sucA – Oxoglutarate dehydrogenase (succinyl-transferring) in Yersinia pestis

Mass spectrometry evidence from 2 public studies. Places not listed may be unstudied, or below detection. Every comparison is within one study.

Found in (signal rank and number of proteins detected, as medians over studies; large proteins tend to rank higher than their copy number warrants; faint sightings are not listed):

flea proventriculus (Yersinia pestis with Xenopsylla cheopis) — rank 76 of 1300 (1 study)
cultured cells — rank 320 of 1600 (1 study)

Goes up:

hdfR deletion vs wild type, grown at 37 °C, in Yersinia pestis KIM10+ grown in LB broth at 37 °C to mid-exponential phase: 1.5-fold (n=5)